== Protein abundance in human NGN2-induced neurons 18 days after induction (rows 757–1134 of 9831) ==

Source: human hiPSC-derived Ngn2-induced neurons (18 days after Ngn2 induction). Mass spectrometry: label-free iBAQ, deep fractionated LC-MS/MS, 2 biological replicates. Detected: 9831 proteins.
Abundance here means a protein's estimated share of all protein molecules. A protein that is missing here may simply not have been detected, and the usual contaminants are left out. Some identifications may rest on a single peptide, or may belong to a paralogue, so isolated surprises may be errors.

SMC1A – Structural maintenance of chromosomes protein 1A — 200 ppm
ELAVL1 – ELAV-like protein 1 — 200 ppm
TARDBP – TAR DNA-binding protein 43 — 200 ppm
RCC2 – Protein RCC2 — 200 ppm
RPLP2 – Large ribosomal subunit protein P2 — 200 ppm
SMARCC2 – SWI/SNF complex subunit SMARCC2 — 200 ppm
GLO1 – Lactoylglutathione lyase — 200 ppm
AP3B2 – AP-3 complex subunit beta-2 — 200 ppm
TPP2 – Tripeptidyl-peptidase 2 — 200 ppm
NAGK – N-acetyl-D-glucosamine kinase — 200 ppm
RPL10 – Large ribosomal subunit protein uL16 — 200 ppm
HADHB – Trifunctional enzyme subunit beta, mitochondrial — 200 ppm
ALDOC – Fructose-bisphosphate aldolase C — 200 ppm
MCM5 – DNA replication licensing factor MCM5 — 200 ppm
GDAP1 – Ganglioside-induced differentiation-associated protein 1 — 200 ppm
COX5A – Cytochrome c oxidase subunit 5A, mitochondrial — 200 ppm
RPL36 – Large ribosomal subunit protein eL36 — 200 ppm
ELOC – Elongin-C — 200 ppm
PSMB2 – Proteasome subunit beta type-2 — 200 ppm
SRP9 – Signal recognition particle 9 kDa protein — 190 ppm
RBBP4 – Histone-binding protein RBBP4 — 190 ppm
TUBA4A – Tubulin alpha-4A chain — 190 ppm
RPS24 – Small ribosomal subunit protein eS24 — 190 ppm
CTNNA2 – Catenin alpha-2 — 190 ppm
ESD – S-formylglutathione hydrolase — 190 ppm
ATP5PD – ATP synthase peripheral stalk subunit d, mitochondrial — 190 ppm
RPL18A – Large ribosomal subunit protein eL20 — 190 ppm
ATP8A1 – Phospholipid-transporting ATPase IA — 190 ppm
USO1 – General vesicular transport factor p115 — 190 ppm
SYN1 – Synapsin-1 — 190 ppm
DHX30 – ATP-dependent RNA helicase DHX30 — 190 ppm
LIN7A – Protein lin-7 homolog A — 190 ppm
TMSB4X – Thymosin beta-4 — 190 ppm
HNRNPUL1 – Heterogeneous nuclear ribonucleoprotein U-like protein 1 — 190 ppm
LYPLA2 – Acyl-protein thioesterase 2 — 190 ppm
SMC3 – Structural maintenance of chromosomes protein 3 — 190 ppm
TBCD – Tubulin-specific chaperone D — 190 ppm
ACACA – Acetyl-CoA carboxylase 1 — 190 ppm
PGLS – 6-phosphogluconolactonase — 190 ppm
PREP – Prolyl endopeptidase — 190 ppm
CPNE3 – Copine-3 — 190 ppm
SH3GLB1 – Endophilin-B1 — 190 ppm
ACADM – Medium-chain specific acyl-CoA dehydrogenase, mitochondrial — 190 ppm
PDIA6 – Protein disulfide-isomerase A6 — 190 ppm
BANF1 – Barrier-to-autointegration factor — 190 ppm
MCM7 – DNA replication licensing factor MCM7 — 190 ppm
NAA15 – N-alpha-acetyltransferase 15, NatA auxiliary subunit — 190 ppm
QARS1 – Glutamine--tRNA ligase — 190 ppm
TCERG1 – Transcription elongation regulator 1 — 190 ppm
CENPV – Centromere protein V — 190 ppm
RAP1B – Ras-related protein Rap-1b — 190 ppm
MYO1B – Unconventional myosin-Ib — 190 ppm
SUGP2 – SURP and G-patch domain-containing protein 2 — 190 ppm
HSDL1 – Inactive hydroxysteroid dehydrogenase-like protein 1 — 190 ppm
IMPA1 – Inositol monophosphatase 1 — 190 ppm
PCNA – Proliferating cell nuclear antigen — 190 ppm
XPO1 – Exportin-1 — 190 ppm
ABCE1 – ATP-binding cassette sub-family E member 1 — 190 ppm
NOVA1 – RNA-binding protein Nova-1 — 180 ppm
NUDC – Nuclear migration protein nudC — 180 ppm
FLOT1 – Flotillin-1 — 180 ppm
SYNE2 – Nesprin-2 — 180 ppm
SLC25A22 – Mitochondrial glutamate carrier 1 — 180 ppm
GLRX3 – Glutaredoxin-3 — 180 ppm
ACSL3 – Fatty acid CoA ligase Acsl3 — 180 ppm
ECHDC1 – Ethylmalonyl-CoA decarboxylase — 180 ppm
ERC1 – ELKS/Rab6-interacting/CAST family member 1 — 180 ppm
TRIO – Triple functional domain protein — 180 ppm
RANGAP1 – Ran GTPase-activating protein 1 — 180 ppm
YBX1 – Y-box-binding protein 1 — 180 ppm
RAB18 – Ras-related protein Rab-18 — 180 ppm
WDR47 – WD repeat-containing protein 47 — 180 ppm
NCDN – Neurochondrin — 180 ppm
SF3A1 – Splicing factor 3A subunit 1 — 180 ppm
CBX5 – Chromobox protein homolog 5 — 180 ppm
KNTC1 – Kinetochore-associated protein 1 — 180 ppm
COPG2 – Coatomer subunit gamma-2 — 180 ppm
GNB2 – Guanine nucleotide-binding protein G(I)/G(S)/G(T) subunit beta-2 — 180 ppm
CRYZ – Quinone oxidoreductase — 180 ppm
AKAP9 – A-kinase anchor protein 9 — 180 ppm
RPS5 – Small ribosomal subunit protein uS7 — 180 ppm
CCDC88A – Girdin — 180 ppm
FH – Fumarate hydratase, mitochondrial — 180 ppm
YLPM1 – YLP motif-containing protein 1 — 180 ppm
ATP6V1H – V-type proton ATPase subunit H — 180 ppm
COPS2 – COP9 signalosome complex subunit 2 — 180 ppm
CAP2 – Adenylyl cyclase-associated protein 2 — 180 ppm
HGS – Hepatocyte growth factor-regulated tyrosine kinase substrate — 180 ppm
ME2 – NAD-dependent malic enzyme, mitochondrial — 180 ppm
AHSA1 – Activator of 90 kDa heat shock protein ATPase homolog 1 — 180 ppm
ASNS – Asparagine synthetase [glutamine-hydrolyzing] — 180 ppm
EIF3I – Eukaryotic translation initiation factor 3 subunit I — 170 ppm
CDC37 – Hsp90 co-chaperone Cdc37 — 170 ppm
API5 – Apoptosis inhibitor 5 — 170 ppm
MYL12B – Myosin regulatory light chain 12B — 170 ppm
GPS1 – COP9 signalosome complex subunit 1 — 170 ppm
GSK3B – Glycogen synthase kinase-3 beta — 170 ppm
HMGB3 – High mobility group protein B3 — 170 ppm
PSMD7 – 26S proteasome non-ATPase regulatory subunit 7 — 170 ppm
SRGAP3 – SLIT-ROBO Rho GTPase-activating protein 3 — 170 ppm
RAB3GAP2 – Rab3 GTPase-activating protein non-catalytic subunit — 170 ppm
EHD1 – EH domain-containing protein 1 — 170 ppm
CD47 – Leukocyte surface antigen CD47 — 170 ppm
AHCYL2 – Adenosylhomocysteinase 3 — 170 ppm
COX6C – Cytochrome c oxidase subunit 6C — 170 ppm
TNKS1BP1 – 182 kDa tankyrase-1-binding protein — 170 ppm
RAB5C – Ras-related protein Rab-5C — 170 ppm
NRXN2 – Neurexin-2 — 170 ppm
UBE2M – NEDD8-conjugating enzyme Ubc12 — 170 ppm
HSPA4L – Heat shock 70 kDa protein 4L — 170 ppm
LAMB1 – Laminin subunit beta-1 — 170 ppm
RHOB – Rho-related GTP-binding protein RhoB — 170 ppm
CFL2 – Cofilin-2 — 170 ppm
SYNJ1 – Synaptojanin-1 — 170 ppm
PTBP2 – Polypyrimidine tract-binding protein 2 — 170 ppm
SEC61A1 – Protein transport protein Sec61 subunit alpha isoform 1 — 170 ppm
ALCAM – CD166 antigen — 170 ppm
NIPSNAP2 – Protein NipSnap homolog 2 — 170 ppm
ISYNA1 – Inositol-3-phosphate synthase 1 — 170 ppm
EIF2S1 – Eukaryotic translation initiation factor 2 subunit 1 — 170 ppm
PPP2R5D – Serine/threonine-protein phosphatase 2A 56 kDa regulatory subunit delta isoform — 170 ppm
SUGT1 – Protein SGT1 homolog — 170 ppm
SH3PXD2B – SH3 and PX domain-containing protein 2B — 170 ppm
DMXL2 – DmX-like protein 2 — 160 ppm
RBM4 – RNA-binding protein 4 — 160 ppm
GRHPR – Glyoxylate reductase/hydroxypyruvate reductase — 160 ppm
CACYBP – Calcyclin-binding protein — 160 ppm
USP7 – Ubiquitin carboxyl-terminal hydrolase 7 — 160 ppm
WARS1 – Tryptophan--tRNA ligase, cytoplasmic — 160 ppm
PPP1CB – Serine/threonine-protein phosphatase PP1-beta catalytic subunit — 160 ppm
FLNB – Filamin-B — 160 ppm
NOP58 – Nucleolar protein 58 — 160 ppm
TMEFF1 – Tomoregulin-1 — 160 ppm
GPC1 – Glypican-1 — 160 ppm
LETM1 – Mitochondrial proton/calcium exchanger protein — 160 ppm
EDC4 – Enhancer of mRNA-decapping protein 4 — 160 ppm
LMAN1 – Protein ERGIC-53 — 160 ppm
SLC25A12 – Electrogenic aspartate/glutamate antiporter SLC25A12, mitochondrial — 160 ppm
ZNF512 – Zinc finger protein 512 — 160 ppm
ARL3 – ADP-ribosylation factor-like protein 3 — 160 ppm
RDX – Radixin — 160 ppm
ELOB – Elongin-B — 160 ppm
ANK3 – Ankyrin-3 — 160 ppm
SNCA – Alpha-synuclein — 160 ppm
GSR – Glutathione reductase, mitochondrial — 160 ppm
AP3D1 – AP-3 complex subunit delta-1 — 160 ppm
FTH1 – Ferritin heavy chain — 160 ppm
IGF2R – Cation-independent mannose-6-phosphate receptor — 160 ppm
DNAJA2 – DnaJ homolog subfamily A member 2 — 160 ppm
DDX21 – Nucleolar RNA helicase 2 — 160 ppm
MAPK1 – Mitogen-activated protein kinase 1 — 160 ppm
BCLAF1 – Bcl-2-associated transcription factor 1 — 160 ppm
PMPCB – Mitochondrial-processing peptidase subunit beta — 160 ppm
SSRP1 – FACT complex subunit SSRP1 — 160 ppm
TMX1 – Thioredoxin-related transmembrane protein 1 — 160 ppm
ACAD9 – Complex I assembly factor ACAD9, mitochondrial — 160 ppm
TPM3 – Tropomyosin alpha-3 chain — 160 ppm
TXNL1 – Thioredoxin-like protein 1 — 160 ppm
CTSB – Cathepsin B — 160 ppm
CMAS – N-acylneuraminate cytidylyltransferase — 160 ppm
DOCK7 – Dedicator of cytokinesis protein 7 — 160 ppm
HECTD4 – Probable E3 ubiquitin-protein ligase HECTD4 — 160 ppm
ACSL4 – Long-chain-fatty-acid--CoA ligase 4 — 160 ppm
SEC22B – Vesicle-trafficking protein SEC22b — 160 ppm
SEC23A – Protein transport protein Sec23A — 160 ppm
G3BP1 – Ras GTPase-activating protein-binding protein 1 — 160 ppm
NDRG4 – Protein NDRG4 — 160 ppm
ALDH18A1 – Delta-1-pyrroline-5-carboxylate synthase — 160 ppm
PPP2CB – Serine/threonine-protein phosphatase 2A catalytic subunit beta isoform — 150 ppm
UBAP2L – Ubiquitin-associated protein 2-like — 150 ppm
CORO7 – Coronin-7 — 150 ppm
GRB2 – Growth factor receptor-bound protein 2 — 150 ppm
PCYOX1 – Prenylcysteine oxidase 1 — 150 ppm
EPHB2 – Ephrin type-B receptor 2 — 150 ppm
PPP1R7 – Protein phosphatase 1 regulatory subunit 7 — 150 ppm
MAP1S – Microtubule-associated protein 1S — 150 ppm
TRA2B – Transformer-2 protein homolog beta — 150 ppm
EIF3D – Eukaryotic translation initiation factor 3 subunit D — 150 ppm
ETFB – Electron transfer flavoprotein subunit beta — 150 ppm
UBQLN2 – Ubiquilin-2 — 150 ppm
LSS – Lanosterol synthase — 150 ppm
NSFL1C – NSFL1 cofactor p47 — 150 ppm
BUB3 – Mitotic checkpoint protein BUB3 — 150 ppm
TXNRD1 – Thioredoxin reductase 1, cytoplasmic — 150 ppm
AMPH – Amphiphysin — 150 ppm
CPSF6 – Cleavage and polyadenylation specificity factor subunit 6 — 150 ppm
RPL19 – Large ribosomal subunit protein eL19 — 150 ppm
GPD2 – Glycerol-3-phosphate dehydrogenase, mitochondrial — 150 ppm
GNAI1 – Guanine nucleotide-binding protein G(i) subunit alpha-1 — 150 ppm
MCM2 – DNA replication licensing factor MCM2 — 150 ppm
SRSF2 – Serine/arginine-rich splicing factor 2 — 150 ppm
ACAA2 – 3-ketoacyl-CoA thiolase, mitochondrial — 150 ppm
PLXNA1 – Plexin-A1 — 150 ppm
MCM3 – DNA replication licensing factor MCM3 — 150 ppm
PGRMC1 – Membrane-associated progesterone receptor component 1 — 150 ppm
CTNND2 – Catenin delta-2 — 150 ppm
CAMK2B – Calcium/calmodulin-dependent protein kinase type II subunit beta — 150 ppm
NRCAM – Neuronal cell adhesion molecule — 150 ppm
HDGFL3 – Hepatoma-derived growth factor-related protein 3 — 150 ppm
NEDD4L – E3 ubiquitin-protein ligase NEDD4-like — 150 ppm
FUBP3 – Far upstream element-binding protein 3 — 150 ppm
ARHGAP35 – Rho GTPase-activating protein 35 — 150 ppm
SART3 – Spliceosome associated factor 3, U4/U6 recycling protein — 150 ppm
PLPPR3 – Phospholipid phosphatase-related protein type 3 — 150 ppm
AIMP1 – Aminoacyl tRNA synthase complex-interacting multifunctional protein 1 — 150 ppm
EPS15L1 – Epidermal growth factor receptor substrate 15-like 1 — 150 ppm
RBM39 – RNA-binding protein 39 — 150 ppm
ERP29 – Endoplasmic reticulum resident protein 29 — 150 ppm
CPE – Carboxypeptidase E — 150 ppm
PUF60 – Poly(U)-binding-splicing factor PUF60 — 150 ppm
COPS6 – COP9 signalosome complex subunit 6 — 150 ppm
PSMD4 – 26S proteasome non-ATPase regulatory subunit 4 — 150 ppm
ECPAS – Proteasome adapter and scaffold protein ECM29 — 150 ppm
EWSR1 – RNA-binding protein EWS — 150 ppm
P2RX3 – P2X purinoceptor 3 — 150 ppm
SMS – Spermine synthase — 150 ppm
XPO7 – Exportin-7 — 150 ppm
MAPRE3 – Microtubule-associated protein RP/EB family member 3 — 150 ppm
ATP5F1E – ATP synthase F(1) complex subunit epsilon, mitochondrial — 150 ppm
SAFB2 – Scaffold attachment factor B2 — 150 ppm
NCLN – BOS complex subunit NCLN — 150 ppm
AIFM1 – Apoptosis-inducing factor 1, mitochondrial — 150 ppm
PRDX4 – Peroxiredoxin-4 — 150 ppm
MSH2 – DNA mismatch repair protein Msh2 — 150 ppm
IARS2 – Isoleucine--tRNA ligase, mitochondrial — 140 ppm
SEMA3C – Semaphorin-3C — 140 ppm
PSMD14 – 26S proteasome non-ATPase regulatory subunit 14 — 140 ppm
SLC25A1 – Tricarboxylate transport protein, mitochondrial — 140 ppm
RALB – Ras-related protein Ral-B — 140 ppm
CNTN2 – Contactin-2 — 140 ppm
OAT – Ornithine aminotransferase, mitochondrial — 140 ppm
CUL1 – Cullin-1 — 140 ppm
NAPA – Alpha-soluble NSF attachment protein — 140 ppm
PPP2R2A – Serine/threonine-protein phosphatase 2A 55 kDa regulatory subunit B alpha isoform — 140 ppm
BSG – Basigin — 140 ppm
TMED7 – Transmembrane emp24 domain-containing protein 7 — 140 ppm
SRP14 – Signal recognition particle 14 kDa protein — 140 ppm
DBNL – Drebrin-like protein — 140 ppm
SH3BGRL – Adapter SH3BGRL — 140 ppm
PRRC2C – Protein PRRC2C — 140 ppm
LAMC1 – Laminin subunit gamma-1 — 140 ppm
SNX27 – Sorting nexin-27 — 140 ppm
ENAH – Protein enabled homolog — 140 ppm
RPS23 – Small ribosomal subunit protein uS12 — 140 ppm
UBR5 – E3 ubiquitin-protein ligase UBR5 — 140 ppm
PRR36 – Proline-rich protein 36 — 140 ppm
STAU2 – Double-stranded RNA-binding protein Staufen homolog 2 — 140 ppm
AP1G1 – AP-1 complex subunit gamma-1 — 140 ppm
ADNP – Activity-dependent neuroprotector homeobox protein — 140 ppm
PPIL1 – Peptidyl-prolyl cis-trans isomerase-like 1 — 140 ppm
NUP205 – Nuclear pore complex protein Nup205 — 140 ppm
ALDH3A2 – Aldehyde dehydrogenase family 3 member A2 — 140 ppm
TCOF1 – Treacle protein — 140 ppm
RCN1 – Reticulocalbin-1 — 140 ppm
PLCG1 – 1-phosphatidylinositol 4,5-bisphosphate phosphodiesterase gamma-1 — 140 ppm
GATD3B – Putative glutamine amidotransferase-like class 1 domain-containing protein 3B, mitochondrial — 140 ppm
PPM1A – Protein phosphatase 1A — 140 ppm
NBEA – Neurobeachin — 140 ppm
HCFC1 – Host cell factor 1 — 140 ppm
SLC25A11 – Mitochondrial 2-oxoglutarate/malate carrier protein — 140 ppm
ATXN2L – Ataxin-2-like protein — 140 ppm
SARNP – SAP domain-containing ribonucleoprotein — 140 ppm
MICAL1 – [F-actin]-monooxygenase MICAL1 — 140 ppm
NLN – Neurolysin, mitochondrial — 140 ppm
YKT6 – Synaptobrevin homolog YKT6 — 140 ppm
BLMH – Bleomycin hydrolase — 140 ppm
VPS26B – Vacuolar protein sorting-associated protein 26B — 140 ppm
VBP1 – Prefoldin subunit 3 — 140 ppm
ERLIN2 – Erlin-2 — 140 ppm
MYO6 – Unconventional myosin-VI — 140 ppm
SEPTIN6 – Septin-6 — 140 ppm
LIN28A – Protein lin-28 homolog A — 140 ppm
TRIM3 – Tripartite motif-containing protein 3 — 140 ppm
AK3 – GTP:AMP phosphotransferase AK3, mitochondrial — 140 ppm
LANCL1 – Glutathione S-transferase LANCL1 — 140 ppm
CLIP1 – CAP-Gly domain-containing linker protein 1 — 140 ppm
ZFR – Zinc finger RNA-binding protein — 130 ppm
PPP5C – Serine/threonine-protein phosphatase 5 — 130 ppm
DYNLL2 – Dynein light chain 2, cytoplasmic — 130 ppm
TNC – Tenascin — 130 ppm
UBE2I – SUMO-conjugating enzyme UBC9 — 130 ppm
CISD1 – CDGSH iron-sulfur domain-containing protein 1 — 130 ppm
UBA2 – SUMO-activating enzyme subunit 2 — 130 ppm
SRCIN1 – SRC kinase signaling inhibitor 1 — 130 ppm
ALDH4A1 – Delta-1-pyrroline-5-carboxylate dehydrogenase, mitochondrial — 130 ppm
CSNK2B – Casein kinase II subunit beta — 130 ppm
EIF3L – Eukaryotic translation initiation factor 3 subunit L — 130 ppm
MAT2A – S-adenosylmethionine synthase isoform type-2 — 130 ppm
NUDT11 – Diphosphoinositol polyphosphate phosphohydrolase 3-beta — 130 ppm
GFPT1 – Glutamine--fructose-6-phosphate aminotransferase [isomerizing] 1 — 130 ppm
POR – NADPH--cytochrome P450 reductase — 130 ppm
HIP1 – Huntingtin-interacting protein 1 — 130 ppm
WDR7 – WD repeat-containing protein 7 — 130 ppm
RO60 – RNA-binding protein RO60 — 130 ppm
NUDT21 – Cleavage and polyadenylation specificity factor subunit 5 — 130 ppm
GNB4 – Guanine nucleotide-binding protein subunit beta-4 — 130 ppm
RANBP1 – Ran-specific GTPase-activating protein — 130 ppm
EIF3B – Eukaryotic translation initiation factor 3 subunit B — 130 ppm
REEP5 – Receptor expression-enhancing protein 5 — 130 ppm
LAP3 – Cytosol aminopeptidase — 130 ppm
PSMA2 – Proteasome subunit alpha type-2 — 130 ppm
PTPRF – Receptor-type tyrosine-protein phosphatase F — 130 ppm
UBE2O – (E3-independent) E2 ubiquitin-conjugating enzyme — 130 ppm
RPL32 – Large ribosomal subunit protein eL32 — 130 ppm
ASAH1 – Acid ceramidase — 130 ppm
RABGAP1 – Rab GTPase-activating protein 1 — 130 ppm
ASMTL – Probable bifunctional dTTP/UTP pyrophosphatase/methyltransferase protein — 130 ppm
RRBP1 – Ribosome-binding protein 1 — 130 ppm
AP1M1 – AP-1 complex subunit mu-1 — 130 ppm
PSMD12 – 26S proteasome non-ATPase regulatory subunit 12 — 130 ppm
EIF5B – Eukaryotic translation initiation factor 5B — 130 ppm
NUDT3 – Diphosphoinositol polyphosphate phosphohydrolase 1 — 130 ppm
DDX46 – Probable ATP-dependent RNA helicase DDX46 — 130 ppm
PLBD2 – Putative phospholipase B-like 2 — 130 ppm
ALYREF – THO complex subunit 4 — 130 ppm
ARFGEF1 – Brefeldin A-inhibited guanine nucleotide-exchange protein 1 — 130 ppm
CAMKV – CaM kinase-like vesicle-associated protein — 130 ppm
EEF1B2 – Elongation factor 1-beta — 130 ppm
SCARB2 – Lysosome membrane protein 2 — 130 ppm
NUP155 – Nuclear pore complex protein Nup155 — 130 ppm
CLTA – Clathrin light chain A — 130 ppm
RPL31 – Large ribosomal subunit protein eL31 — 130 ppm
ALDH5A1 – Succinate-semialdehyde dehydrogenase, mitochondrial — 130 ppm
KLC2 – Kinesin light chain 2 — 130 ppm
PEPD – Xaa-Pro dipeptidase — 130 ppm
HERC4 – Probable E3 ubiquitin-protein ligase HERC4 — 130 ppm
LRRC59 – Leucine-rich repeat-containing protein 59 — 130 ppm
CAPN1 – Calpain-1 catalytic subunit — 130 ppm
RHOG – Rho-related GTP-binding protein RhoG — 130 ppm
UBA6 – Ubiquitin-like modifier-activating enzyme 6 — 130 ppm
MT-CO2 – Cytochrome c oxidase subunit 2 — 130 ppm
IST1 – IST1 homolog — 130 ppm
U2SURP – U2 snRNP-associated SURP motif-containing protein — 130 ppm
GPHN – Gephyrin — 130 ppm
SNX2 – Sorting nexin-2 — 130 ppm
ESYT1 – Extended synaptotagmin-1 — 130 ppm
DDX19A – ATP-dependent RNA helicase DDX19A — 130 ppm
UQCRFS1 – Cytochrome b-c1 complex subunit Rieske, mitochondrial — 120 ppm
MAP4K4 – Mitogen-activated protein kinase kinase kinase kinase 4 — 120 ppm
IGSF3 – Immunoglobulin superfamily member 3 — 120 ppm
IPO9 – Importin-9 — 120 ppm
HNRNPH2 – Heterogeneous nuclear ribonucleoprotein H2 — 120 ppm
ACIN1 – Apoptotic chromatin condensation inducer in the nucleus — 120 ppm
COPG1 – Coatomer subunit gamma-1 — 120 ppm
CARM1 – Histone-arginine methyltransferase CARM1 — 120 ppm
ITSN1 – Intersectin-1 — 120 ppm
SCCPDH – Saccharopine dehydrogenase-like oxidoreductase — 120 ppm
IPO4 – Importin-4 — 120 ppm
CUL4B – Cullin-4B — 120 ppm
PRPF6 – Pre-mRNA-processing factor 6 — 120 ppm
PIP4K2B – Phosphatidylinositol 5-phosphate 4-kinase type-2 beta — 120 ppm
MAP1LC3A – Microtubule-associated protein 1 light chain 3 alpha — 120 ppm
GMPS – GMP synthase [glutamine-hydrolyzing] — 120 ppm
TMEM33 – Transmembrane protein 33 — 120 ppm
THRAP3 – Thyroid hormone receptor-associated protein 3 — 120 ppm
CSNK2A2 – Casein kinase II subunit alpha' — 120 ppm
PAK1 – Serine/threonine-protein kinase PAK 1 — 120 ppm
CUL5 – Cullin-5 — 120 ppm
PPFIA3 – Liprin-alpha-3 — 120 ppm
SLC25A5 – ADP/ATP translocase 2 — 120 ppm
SNRPD1 – Small nuclear ribonucleoprotein Sm D1 — 120 ppm
UGDH – UDP-glucose 6-dehydrogenase — 120 ppm
DECR1 – 2,4-dienoyl-CoA reductase [(3E)-enoyl-CoA-producing], mitochondrial — 120 ppm
STAU1 – Double-stranded RNA-binding protein Staufen homolog 1 — 120 ppm
ANKFY1 – Rabankyrin-5 — 120 ppm
BAZ1B – Tyrosine-protein kinase BAZ1B — 120 ppm
CTBP1 – C-terminal-binding protein 1 — 120 ppm
PSMB7 – Proteasome subunit beta type-7 — 120 ppm
GPC4 – Glypican-4 — 120 ppm
AGK – Acylglycerol kinase, mitochondrial — 120 ppm
CNBP – CCHC-type zinc finger nucleic acid binding protein — 120 ppm
CDH2 – Cadherin-2 — 120 ppm
NDUFA4 – Cytochrome c oxidase subunit NDUFA4 — 120 ppm
STT3A – Dolichyl-diphosphooligosaccharide--protein glycosyltransferase subunit STT3A — 120 ppm
BCR – Breakpoint cluster region protein — 120 ppm
SNX12 – Sorting nexin-12 — 120 ppm
RPS17 – Small ribosomal subunit protein eS17 — 120 ppm
ATP1A2 – Sodium/potassium-transporting ATPase subunit alpha-2 — 120 ppm